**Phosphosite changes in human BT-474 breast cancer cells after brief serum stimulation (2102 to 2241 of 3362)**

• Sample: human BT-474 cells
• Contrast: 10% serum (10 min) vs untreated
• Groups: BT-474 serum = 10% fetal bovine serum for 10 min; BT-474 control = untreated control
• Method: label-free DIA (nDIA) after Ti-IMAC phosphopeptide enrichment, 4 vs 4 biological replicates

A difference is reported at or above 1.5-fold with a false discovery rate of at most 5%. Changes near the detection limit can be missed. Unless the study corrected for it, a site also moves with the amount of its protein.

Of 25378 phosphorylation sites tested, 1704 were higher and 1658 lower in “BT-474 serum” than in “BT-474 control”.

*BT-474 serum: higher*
{"symbol": "PCNT", "site": "S44", "accession": "O95613", "name": "Pericentrin", "fold": "2.4-fold", "q": 0.01}
{"symbol": "DNAJA1", "site": "S83", "accession": "P31689", "name": "DnaJ homolog subfamily A member 1", "fold": "2.4-fold", "q": 0.02}
{"symbol": "RPRD2", "site": "S1099", "accession": "Q5VT52", "name": "Regulation of nuclear pre-mRNA domain-containing protein 2", "fold": "2.4-fold", "q": "4e-05"}
{"symbol": "GAS2L1", "site": "S620", "accession": "Q99501", "name": "GAS2-like protein 1", "fold": "2.4-fold", "q": 0.03}
{"symbol": "SPAG9", "site": "S238", "accession": "O60271", "name": "C-Jun-amino-terminal kinase-interacting protein 4", "fold": "2.4-fold", "q": 0.04}
{"symbol": "COBL", "site": "S741", "accession": "O75128", "name": "Protein cordon-bleu", "fold": "2.4-fold", "q": 0.007}
{"symbol": "PPP1R13L", "site": "T173", "accession": "Q8WUF5", "name": "RelA-associated inhibitor", "fold": "2.4-fold", "q": 0.0007}
{"symbol": "RAF1", "site": "S642", "accession": "P04049", "name": "RAF proto-oncogene serine/threonine-protein kinase", "fold": "2.4-fold", "q": "5e-05"}
{"symbol": "GSE1", "site": "S572", "accession": "Q14687", "name": "Genetic suppressor element 1", "fold": "2.4-fold", "q": 0.02}
{"symbol": "PPP1R12C", "site": "S407", "accession": "Q9BZL4", "name": "Protein phosphatase 1 regulatory subunit 12C", "fold": "2.3-fold", "q": 0.0003}
{"symbol": "SLC9A1", "site": "S703", "accession": "P19634", "name": "Sodium/hydrogen exchanger 1", "fold": "2.3-fold", "q": "8e-05"}
{"symbol": "MAP3K1", "site": "S507", "accession": "Q13233", "name": "Mitogen-activated protein kinase kinase kinase 1", "fold": "2.3-fold", "q": 0.03}
{"symbol": "MYO1E", "site": "S1009", "accession": "Q12965", "name": "Unconventional myosin-Ie", "fold": "2.3-fold", "q": 0.003}
{"symbol": "ZNF598", "site": "S437", "accession": "Q86UK7", "name": "E3 ubiquitin-protein ligase ZNF598", "fold": "2.3-fold", "q": 0.02}
{"symbol": "AHNAK", "site": "S5110", "accession": "Q09666", "name": "Neuroblast differentiation-associated protein AHNAK", "fold": "2.3-fold", "q": "3e-05"}
{"symbol": "RAB11FIP3", "site": "S52", "accession": "O75154", "name": "Rab11 family-interacting protein 3", "fold": "2.3-fold", "q": 0.002}
{"symbol": "SSBP2", "site": "T333", "accession": "P81877", "name": "Single-stranded DNA-binding protein 2", "fold": "2.3-fold", "q": 0.004}
{"symbol": "PKP4", "site": "T412", "accession": "Q99569", "name": "Plakophilin-4", "fold": "2.3-fold", "q": 0.02}
{"symbol": "MPLKIP", "site": "S133", "accession": "Q8TAP9", "name": "M-phase-specific PLK1-interacting protein", "fold": "2.3-fold", "q": 0.002}
{"symbol": "CRYBG3", "site": "S994", "accession": "Q68DQ2", "name": "Very large A-kinase anchor protein", "fold": "2.3-fold", "q": 0.005}
{"symbol": "POU2F1", "site": "S364", "accession": "P14859", "name": "POU domain, class 2, transcription factor 1", "fold": "2.3-fold", "q": 0.0009}
{"symbol": "TASOR2", "site": "S675", "accession": "Q5VWN6", "name": "Protein TASOR 2", "fold": "2.3-fold", "q": 0.04}
{"symbol": "NRIP1", "site": "S807", "accession": "P48552", "name": "Nuclear receptor-interacting protein 1", "fold": "2.3-fold", "q": 0.002}
{"symbol": "ZXDA", "site": "S34", "accession": "P98168", "name": "Zinc finger X-linked protein ZXDA", "fold": "2.3-fold", "q": 0.005}
{"symbol": "GIGYF2", "site": "S30", "accession": "Q6Y7W6", "name": "GRB10-interacting GYF protein 2", "fold": "2.3-fold", "q": "3e-05"}
{"symbol": "POLA2", "site": "S147", "accession": "Q14181", "name": "DNA polymerase alpha subunit B", "fold": "2.3-fold", "q": 0.04}
{"symbol": "CSPP1", "site": "S527", "accession": "Q1MSJ5", "name": "Centrosome and spindle pole-associated protein 1", "fold": "2.3-fold", "q": 0.004}
{"symbol": "PDXDC1", "site": "S714", "accession": "Q6P996", "name": "Pyridoxal-dependent decarboxylase domain-containing protein 1", "fold": "2.3-fold", "q": 0.0008}
{"symbol": "NHSL3", "site": "S971", "accession": "Q9P206", "name": "NHS-like protein 3", "fold": "2.3-fold", "q": 0.05}
{"symbol": "PNRC1", "site": "T175", "accession": "Q12796", "name": "Proline-rich nuclear receptor coactivator 1", "fold": "2.3-fold", "q": 0.005}
{"symbol": "DIDO1", "site": "S1456", "accession": "Q9BTC0", "name": "Death-inducer obliterator 1", "fold": "2.3-fold", "q": "2e-05"}
{"symbol": "PTPN2", "site": "S298", "accession": "P17706", "name": "Tyrosine-protein phosphatase non-receptor type 2", "fold": "2.3-fold", "q": 0.03}
{"symbol": "TRIM28", "site": "T541", "accession": "Q13263", "name": "Transcription intermediary factor 1-beta", "fold": "2.3-fold", "q": "8e-05"}
{"symbol": "STAC2", "site": "S78", "accession": "Q6ZMT1", "name": "SH3 and cysteine-rich domain-containing protein 2", "fold": "2.3-fold", "q": 0.005}
{"symbol": "NEBL", "site": "S953", "accession": "O76041", "name": "Nebulette", "fold": "2.3-fold", "q": 0.0005}
{"symbol": "CIPC", "site": "S211", "accession": "Q9C0C6", "name": "CLOCK-interacting pacemaker", "fold": "2.3-fold", "q": 0.0002}
{"symbol": "KMT2A", "site": "S187", "accession": "Q03164", "name": "Histone-lysine N-methyltransferase 2A", "fold": "2.3-fold", "q": 0.003}
{"symbol": "CIC", "site": "S1648", "accession": "Q96RK0", "name": "Protein capicua homolog", "fold": "2.3-fold", "q": 0.0005}
{"symbol": "KIF20A", "site": "S433", "accession": "O95235", "name": "Kinesin-like protein KIF20A", "fold": "2.3-fold", "q": 0.02}
{"symbol": "IQSEC1", "site": "S107", "accession": "Q6DN90", "name": "IQ motif and SEC7 domain-containing protein 1", "fold": "2.3-fold", "q": 0.004}
{"symbol": "RAPH1", "site": "S610", "accession": "Q70E73", "name": "Ras-associated and pleckstrin homology domains-containing protein 1", "fold": "2.3-fold", "q": 0.0004}
{"symbol": "LSR", "site": "S467", "accession": "Q86X29", "name": "Lipolysis-stimulated lipoprotein receptor", "fold": "2.3-fold", "q": "8e-05"}
{"symbol": "MTDH", "site": "S298", "accession": "Q86UE4", "name": "Protein LYRIC", "fold": "2.3-fold", "q": 0.004}
{"symbol": "DAB2IP", "site": "S995", "accession": "Q5VWQ8", "name": "Disabled homolog 2-interacting protein", "fold": "2.3-fold", "q": "7e-05"}
{"symbol": "SACS", "site": "S1779", "accession": "Q9NZJ4", "name": "Sacsin", "fold": "2.3-fold", "q": 0.02}
{"symbol": "FOXA1", "site": "T351", "accession": "P55317", "name": "Hepatocyte nuclear factor 3-alpha", "fold": "2.3-fold", "q": 0.03}
{"symbol": "RGL3", "site": "S508", "accession": "Q3MIN7", "name": "Ral guanine nucleotide dissociation stimulator-like 3", "fold": "2.3-fold", "q": 0.02}
{"symbol": "MAPK1", "site": "Y187", "accession": "P28482", "name": "Mitogen-activated protein kinase 1", "fold": "2.3-fold", "q": 0.0008}
{"symbol": "PDXDC1", "site": "T691", "accession": "Q6P996", "name": "Pyridoxal-dependent decarboxylase domain-containing protein 1", "fold": "2.3-fold", "q": 0.003}
{"symbol": "PROSER3", "site": "S356", "accession": "Q2NL68", "name": "Proline and serine-rich protein 3", "fold": "2.3-fold", "q": 0.004}
{"symbol": "ETV3", "site": "S245 and/or S250", "accession": "P41162", "name": "ETS translocation variant 3", "fold": "2.3-fold", "q": 0.0003}
{"symbol": "DMWD", "site": "S545", "accession": "Q09019", "name": "Dystrophia myotonica WD repeat-containing protein", "fold": "2.2-fold", "q": 0.004}
{"symbol": "AMFR", "site": "S542", "accession": "Q9UKV5", "name": "E3 ubiquitin-protein ligase AMFR", "fold": "2.2-fold", "q": "3e-05"}
{"symbol": "C1orf174", "site": "S189", "accession": "Q8IYL3", "name": "UPF0688 protein C1orf174", "fold": "2.2-fold", "q": 0.02}
{"symbol": "MYO5A", "site": "S1652", "accession": "Q9Y4I1", "name": "Unconventional myosin-Va", "fold": "2.2-fold", "q": 0.007}
{"symbol": "POLR1F", "site": "S316", "accession": "Q3B726", "name": "DNA-directed RNA polymerase I subunit RPA43", "fold": "2.2-fold", "q": "6e-05"}
{"symbol": "UBAP1", "site": "S146", "accession": "Q9NZ09", "name": "Ubiquitin-associated protein 1", "fold": "2.2-fold", "q": 0.008}
{"symbol": "RGL3", "site": "S601", "accession": "Q3MIN7", "name": "Ral guanine nucleotide dissociation stimulator-like 3", "fold": "2.2-fold", "q": 0.0005}
{"symbol": "ZXDB", "site": "T753", "accession": "P98169", "name": "Zinc finger X-linked protein ZXDB", "fold": "2.2-fold", "q": 0.002}
{"symbol": "FCHSD2", "site": "S646", "accession": "O94868", "name": "F-BAR and double SH3 domains protein 2", "fold": "2.2-fold", "q": 0.0004}
{"symbol": "PKN3", "site": "T860", "accession": "Q6P5Z2", "name": "Serine/threonine-protein kinase N3", "fold": "2.2-fold", "q": 0.05}
{"symbol": "TSC22D4", "site": "S279", "accession": "Q9Y3Q8", "name": "TSC22 domain family protein 4", "fold": "2.2-fold", "q": 0.0009}
{"symbol": "ADNP", "site": "S409", "accession": "Q9H2P0", "name": "Activity-dependent neuroprotector homeobox protein", "fold": "2.2-fold", "q": 0.002}
{"symbol": "RIMS2", "site": "S794", "accession": "Q9UQ26", "name": "Regulating synaptic membrane exocytosis protein 2", "fold": "2.2-fold", "q": 0.002}
{"symbol": "NUP153", "site": "S633", "accession": "P49790", "name": "Nuclear pore complex protein Nup153", "fold": "2.2-fold", "q": 0.0003}
{"symbol": "GTF2I", "site": "S722", "accession": "P78347", "name": "General transcription factor II-I", "fold": "2.2-fold", "q": 0.007}
{"symbol": "ARHGAP12", "site": "S434", "accession": "Q8IWW6", "name": "Rho GTPase-activating protein 12", "fold": "2.2-fold", "q": 0.05}
{"symbol": "POLR3D", "site": "T59", "accession": "P05423", "name": "DNA-directed RNA polymerase III subunit RPC4", "fold": "2.2-fold", "q": 0.04}
{"symbol": "PJA1", "site": "S265", "accession": "Q8NG27", "name": "E3 ubiquitin-protein ligase Praja-1", "fold": "2.2-fold", "q": 0.007}
{"symbol": "BLTP1", "site": "S1361", "accession": "Q2LD37", "name": "Bridge-like lipid transfer protein family member 1", "fold": "2.2-fold", "q": 0.02}

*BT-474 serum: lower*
{"gene": "CRACDL", "site": "S881", "protein id": "Q6NV74", "name": "CRACD-like protein", "fold": "2.4-fold", "q": 0.0005}
{"gene": "LAD1", "site": "S394", "protein id": "O00515", "name": "Ladinin-1", "fold": "2.4-fold", "q": 0.0002}
{"gene": "PLCG1", "site": "Y1253", "protein id": "P19174", "name": "1-phosphatidylinositol 4,5-bisphosphate phosphodiesterase gamma-1", "fold": "2.4-fold", "q": 0.05}
{"gene": "ENAH", "site": "T502", "protein id": "Q8N8S7", "name": "Protein enabled homolog", "fold": "2.4-fold", "q": 0.02}
{"gene": "TBC1D5", "site": "S544", "protein id": "Q92609", "name": "TBC1 domain family member 5", "fold": "2.4-fold", "q": 0.001}
{"gene": "KIF20B", "site": "S1715", "protein id": "Q96Q89", "name": "Kinesin-like protein KIF20B", "fold": "2.4-fold", "q": 0.008}
{"gene": "BRD2", "site": "S611", "protein id": "P25440", "name": "Bromodomain-containing protein 2", "fold": "2.4-fold", "q": 0.04}
{"gene": "PRKD2", "site": "S710", "protein id": "Q9BZL6", "name": "Serine/threonine-protein kinase D2", "fold": "2.4-fold", "q": 0.0008}
{"gene": "EIF6", "site": "S87", "protein id": "P56537", "name": "Eukaryotic translation initiation factor 6", "fold": "2.4-fold", "q": 0.05}
{"gene": "ZNF687", "site": "S1191", "protein id": "Q8N1G0", "name": "Zinc finger protein 687", "fold": "2.4-fold", "q": 0.01}
{"gene": "PALLD", "site": "S684", "protein id": "Q8WX93", "name": "Palladin", "fold": "2.4-fold", "q": 0.002}
{"gene": "ERBIN", "site": "Y1293", "protein id": "Q96RT1", "name": "Erbin", "fold": "2.4-fold", "q": 0.001}
{"gene": "MFF", "site": "S155", "protein id": "Q9GZY8", "name": "Mitochondrial fission factor", "fold": "2.4-fold", "q": 0.04}
{"gene": "FOSL2", "site": "S320", "protein id": "P15408", "name": "Fos-related antigen 2", "fold": "2.4-fold", "q": 0.003}
{"gene": "MINK1", "site": "T809", "protein id": "Q8N4C8", "name": "Misshapen-like kinase 1", "fold": "2.4-fold", "q": 0.0005}
{"gene": "SYTL5", "site": "S211", "protein id": "Q8TDW5", "name": "Synaptotagmin-like protein 5", "fold": "2.4-fold", "q": 0.0009}
{"gene": "RBMX", "site": "S124", "protein id": "P38159", "name": "RNA-binding motif protein, X chromosome", "fold": "2.4-fold", "q": 0.004}
{"gene": "PRKD2", "site": "S876", "protein id": "Q9BZL6", "name": "Serine/threonine-protein kinase D2", "fold": "2.4-fold", "q": 0.008}
{"gene": "TMEM237", "site": "S25", "protein id": "Q96Q45", "name": "Transmembrane protein 237", "fold": "2.4-fold", "q": 0.04}
{"gene": "CDC37L1", "site": "S88", "protein id": "Q7L3B6", "name": "Hsp90 co-chaperone Cdc37-like 1", "fold": "2.4-fold", "q": 0.04}
{"gene": "IRF2BP2", "site": "S399", "protein id": "Q7Z5L9", "name": "Interferon regulatory factor 2-binding protein 2", "fold": "2.4-fold", "q": 0.004}
{"gene": "SH2B2", "site": "S141", "protein id": "O14492", "name": "SH2B adapter protein 2", "fold": "2.3-fold", "q": 0.009}
{"gene": "UBN1", "site": "S821", "protein id": "Q9NPG3", "name": "Ubinuclein-1", "fold": "2.3-fold", "q": 0.001}
{"gene": "ABL1", "site": "S718", "protein id": "P00519", "name": "Tyrosine-protein kinase ABL1", "fold": "2.3-fold", "q": 0.008}
{"gene": "STX4", "site": "Y251", "protein id": "Q12846", "name": "Syntaxin-4", "fold": "2.3-fold", "q": 0.02}
{"gene": "RELL1", "site": "S244", "protein id": "Q8IUW5", "name": "RELT-like protein 1", "fold": "2.3-fold", "q": 0.005}
{"gene": "PDZD2", "site": "S948", "protein id": "O15018", "name": "PDZ domain-containing protein 2", "fold": "2.3-fold", "q": 0.006}
{"gene": "PDE4DIP", "site": "S740", "protein id": "Q5VU43", "name": "Myomegalin", "fold": "2.3-fold", "q": 0.004}
{"gene": "COBLL1", "site": "S1070", "protein id": "Q53SF7", "name": "Cordon-bleu protein-like 1", "fold": "2.3-fold", "q": 0.007}
{"gene": "EPPK1", "site": "T1543", "protein id": "P58107", "name": "Epiplakin", "fold": "2.3-fold", "q": 0.01}
{"gene": "ITSN1", "site": "S203", "protein id": "Q15811", "name": "Intersectin-1", "fold": "2.3-fold", "q": 0.0003}
{"gene": "KLHL22", "site": "T605", "protein id": "Q53GT1", "name": "Kelch-like protein 22", "fold": "2.3-fold", "q": 0.0005}
{"gene": "PKP4", "site": "Y1168", "protein id": "Q99569", "name": "Plakophilin-4", "fold": "2.3-fold", "q": 0.0002}
{"gene": "GARNL3", "site": "S426", "protein id": "Q5VVW2", "name": "GTPase-activating Rap/Ran-GAP domain-like protein 3", "fold": "2.3-fold", "q": 0.008}
{"gene": "MSI1", "site": "S12", "protein id": "O43347", "name": "RNA-binding protein Musashi homolog 1", "fold": "2.3-fold", "q": 0.001}
{"gene": "NUP205", "site": "S586", "protein id": "Q92621", "name": "Nuclear pore complex protein Nup205", "fold": "2.3-fold", "q": 0.005}
{"gene": "PKP4", "site": "S179", "protein id": "Q99569", "name": "Plakophilin-4", "fold": "2.3-fold", "q": 0.03}
{"gene": "JUP", "site": "Y594", "protein id": "P14923", "name": "Junction plakoglobin", "fold": "2.3-fold", "q": 0.04}
{"gene": "DNAAF2", "site": "T650", "protein id": "Q9NVR5", "name": "Protein kintoun", "fold": "2.3-fold", "q": 0.01}
{"gene": "STRN4", "site": "S206", "protein id": "Q9NRL3", "name": "Striatin-4", "fold": "2.3-fold", "q": 0.0007}
{"gene": "AHNAK", "site": "S2185", "protein id": "Q09666", "name": "Neuroblast differentiation-associated protein AHNAK", "fold": "2.3-fold", "q": 0.008}
{"gene": "FAM83H", "site": "S1009", "protein id": "Q6ZRV2", "name": "Protein FAM83H", "fold": "2.3-fold", "q": 0.02}
{"gene": "ARHGAP39", "site": "S384", "protein id": "Q9C0H5", "name": "Rho GTPase-activating protein 39", "fold": "2.3-fold", "q": 0.002}
{"gene": "CEP170B", "site": "S988", "protein id": "Q9Y4F5", "name": "Centrosomal protein of 170 kDa protein B", "fold": "2.3-fold", "q": 0.003}
{"gene": "CEP170B", "site": "S986", "protein id": "Q9Y4F5", "name": "Centrosomal protein of 170 kDa protein B", "fold": "2.3-fold", "q": 0.003}
{"gene": "SHROOM3", "site": "S1462", "protein id": "Q8TF72", "name": "Protein Shroom3", "fold": "2.3-fold", "q": 0.001}
{"gene": "INTS1", "site": "S307", "protein id": "Q8N201", "name": "Integrator complex subunit 1", "fold": "2.3-fold", "q": 0.003}
{"gene": "SP110", "site": "Y100", "protein id": "Q9HB58", "name": "Sp110 nuclear body protein", "fold": "2.3-fold", "q": 0.05}
{"gene": "MVB12A", "site": "S202", "protein id": "Q96EY5", "name": "Multivesicular body subunit 12A", "fold": "2.3-fold", "q": 0.03}
{"gene": "TNS1", "site": "S1032", "protein id": "Q9HBL0", "name": "Tensin-1", "fold": "2.3-fold", "q": 0.007}
{"gene": "ABCF1", "site": "S287", "protein id": "Q8NE71", "name": "ATP-binding cassette sub-family F member 1", "fold": "2.3-fold", "q": 0.02}
{"gene": "PACS1", "site": "S355", "protein id": "Q6VY07", "name": "Phosphofurin acidic cluster sorting protein 1", "fold": "2.3-fold", "q": 0.01}
{"gene": "ZFHX3", "site": "S1347", "protein id": "Q15911", "name": "Zinc finger homeobox protein 3", "fold": "2.3-fold", "q": 0.03}
{"gene": "MTMR3", "site": "S975", "protein id": "Q13615", "name": "Phosphatidylinositol-3,5-bisphosphate 3-phosphatase MTMR3", "fold": "2.3-fold", "q": 0.006}
{"gene": "PLEKHG3", "site": "S433", "protein id": "A1L390", "name": "Pleckstrin homology domain-containing family G member 3", "fold": "2.3-fold", "q": "8e-05"}
{"gene": "RPLP0", "site": "T163", "protein id": "P05388", "name": "Large ribosomal subunit protein uL10", "fold": "2.3-fold", "q": 0.03}
{"gene": "RTF2", "site": "S207", "protein id": "Q9BY42", "name": "Replication termination factor 2", "fold": "2.3-fold", "q": 0.0008}
{"gene": "EPS8L2", "site": "S693", "protein id": "Q9H6S3", "name": "Epidermal growth factor receptor kinase substrate 8-like protein 2", "fold": "2.3-fold", "q": 0.03}
{"gene": "AP1M1", "site": "T223", "protein id": "Q9BXS5", "name": "AP-1 complex subunit mu-1", "fold": "2.3-fold", "q": 0.04}
{"gene": "EXPH5", "site": "S1124", "protein id": "Q8NEV8", "name": "Exophilin-5", "fold": "2.3-fold", "q": 0.002}
{"gene": "CDCA2", "site": "S131", "protein id": "Q69YH5", "name": "Cell division cycle-associated protein 2", "fold": "2.3-fold", "q": 0.05}
{"gene": "GIT2", "site": "S415", "protein id": "Q14161", "name": "ARF GTPase-activating protein GIT2", "fold": "2.3-fold", "q": 0.02}
{"gene": "TLE2", "site": "S307", "protein id": "Q04725", "name": "Transducin-like enhancer protein 2", "fold": "2.3-fold", "q": 0.02}
{"gene": "PALLD", "site": "S688", "protein id": "Q8WX93", "name": "Palladin", "fold": "2.3-fold", "q": 0.002}
{"gene": "FOXK2", "site": "T634", "protein id": "Q01167", "name": "Forkhead box protein K2", "fold": "2.3-fold", "q": 0.01}
{"gene": "SMARCA5", "site": "S137", "protein id": "O60264", "name": "SWI/SNF-related matrix-associated actin-dependent regulator of chromatin subfamily A member 5", "fold": "2.3-fold", "q": 0.001}
{"gene": "ENTR1", "site": "S18", "protein id": "Q96C92", "name": "Endosome-associated-trafficking regulator 1", "fold": "2.3-fold", "q": 0.02}
{"gene": "BCLAF1", "site": "S183", "protein id": "Q9NYF8", "name": "Bcl-2-associated transcription factor 1", "fold": "2.3-fold", "q": 0.03}
{"gene": "CTNND2", "site": "S438", "protein id": "Q9UQB3", "name": "Catenin delta-2", "fold": "2.3-fold", "q": 0.007}
{"gene": "ARHGAP5", "site": "Y1109", "protein id": "Q13017", "name": "Rho GTPase-activating protein 5", "fold": "2.3-fold", "q": 0.04}